**LOC100794734 (2,3-bisphosphoglycerate-independent phosphoglycerate mutase) in Glycine max [I1L6W0]**

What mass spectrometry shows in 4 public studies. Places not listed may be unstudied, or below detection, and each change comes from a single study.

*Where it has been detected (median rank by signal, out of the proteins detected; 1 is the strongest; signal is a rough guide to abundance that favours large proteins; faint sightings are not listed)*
  root	no. 39 of 5500 (1 study)
  radicle	no. 85 of 3100 (1 study)
  leaf	no. 1700 of 4500 (2 studies, 200 to 3200)

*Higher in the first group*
  low phosphate vs high phosphate [first trifoliate leaves of soybean (Williams 82) seedlings grown hydroponically]: 1.8x (n=3)